Serine/threonine-protein kinase N1 (Pkn1), Rattus norvegicus

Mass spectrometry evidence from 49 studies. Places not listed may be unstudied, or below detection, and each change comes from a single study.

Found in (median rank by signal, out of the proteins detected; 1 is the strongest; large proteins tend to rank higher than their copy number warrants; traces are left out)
- NR8383 cells; no. 790 of 3700 (2 studies, 770 to 820)
- NR8383 macrophages; no. 660 of 1300 (1 study)
- lung; no. 1300 of 5100 (3 studies, 1300 to 2100)
- PC12 cells; no. 900 of 1900 (1 study)
- neurointermediate lobe of pituitary; no. 2000 of 7400 (2 studies, 1400 to 2500)
- cardiomyocytes; no. 1700 of 5500 (1 study)
- spleen; no. 1200 of 2600 (1 study)
- INS-1 832/13 cells; no. 1300 of 3200 (1 study)
- hippocampus; no. 2400 of 8000 (3 studies, 2000 to 5100)
- INS-1 cells; no. 1900 of 5000 (1 study)
- prostate; no. 1800 of 3900 (1 study)
- heart ventricle; no. 1400 of 2100 (1 study)
- submandibular gland; no. 2100 of 4700 (1 study)
- oligodendrocyte precursor cells; no. 1900 of 3400 (1 study)
- thymus; no. 2000 of 3800 (1 study)
- lateral septum; no. 2000 of 3800 (1 study)
- spinal cord; no. 2500 of 5500 (4 studies, 260 to 2800)
- frontal cortex; no. 2800 of 6700 (1 study)
- heart; no. 2500 of 4600 (5 studies, 2300 to 2800)
- heart left ventricle; no. 2200 of 3600 (2 studies, 1900 to 2500)
- testis; no. 2400 of 4200 (2 studies, 1800 to 3100)
- cortical neurons; no. 2700 of 4700 (1 study)
- cultured neuronal cells; no. 3100 of 6300 (1 study)
- left ventricle; no. 2900 of 5400 (1 study)
- kidney; no. 3400 of 7300 (3 studies, 2700 to 3500)
- glomerulus; no. 3200 of 6200 (1 study)
- right ventricle; no. 3000 of 5300 (1 study)
- right atrium; no. 3300 of 5700 (1 study)
- R28 cells; no. 2800 of 4200 (1 study)
- left atrium; no. 3400 of 5600 (1 study)
- liver; no. 3500 of 5900 (2 studies, 2500 to 4500)
- cerebellum molecular layer; no. 3400 of 5100 (1 study)
- trigeminal ganglion; no. 3300 of 4800 (1 study)
- cerebellar white matter; no. 3400 of 4900 (1 study)
- kidney tubules; no. 3700 of 5900 (1 study)
- INS-1E cells; no. 5200 of 10000 (1 study)
- bone marrow mesenchymal stromal cells; no. 4400 of 7300 (1 study)
- primitive heart tube; no. 5000 of 7100 (1 study)

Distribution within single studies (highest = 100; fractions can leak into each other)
- lung 100, testis 61, kidney 45, skeletal muscle 31
- fractions of INS-1E cells: cytoplasm 100, whole 32, nucleus 8, membranes 4

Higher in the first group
- 3 days of differentiation vs undifferentiated myoblasts — membrane-enriched fraction of rat L6 myoblast cell line differentiated into myotubes — 1.3-fold (n=3)
- 7-day myotubes vs undifferentiated myoblasts — membrane-enriched fraction of rat L6 myoblast cell line differentiated into myotubes — 1.5-fold (n=3)

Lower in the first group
- angiotumoroid (tumor cells plus microvascular fragments) vs tumor cell spheroid — angiotumoroids of primary rat breast tumor cells co-cultured with adipose-derived microvascular fragments in low-attachment culture vs spheroids of primary rat breast tumor cells grown in low-attachment culture — 2.1-fold (n=4)
- thapsigargin 200 nM (16 h) vs untreated — rat INS-1E insulinoma cells — 1.4-fold (n=2)
- thapsigargin 200 nM (24 h) vs untreated — rat INS-1E insulinoma cells — 1.5-fold (n=2)

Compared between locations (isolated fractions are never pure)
- cytoplasm vs total lysate — Rattus norvegicus INS-1E cells — 2.3-fold higher (n=3)
- membrane fraction vs total lysate — Rattus norvegicus INS-1E cells — 8.7-fold lower (n=3)
- nucleus vs total lysate — Rattus norvegicus INS-1E cells — 4.3-fold lower (n=3)
- kidney vs lung — Rattus norvegicus — 2.8-fold lower (n=8, technical repeats)
- lung vs kidney — Rattus norvegicus — 2.1-fold higher (n=4)

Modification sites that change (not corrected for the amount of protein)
- S377 phosphorylation (Q63433): hyperosmotic stress vs untreated — differentiated rat L6 myotubes — 2.3-fold higher (n=3)
- S566 phosphorylation (Q63433): hyperosmotic stress vs untreated — differentiated rat L6 myotubes — 5.1-fold higher (n=3)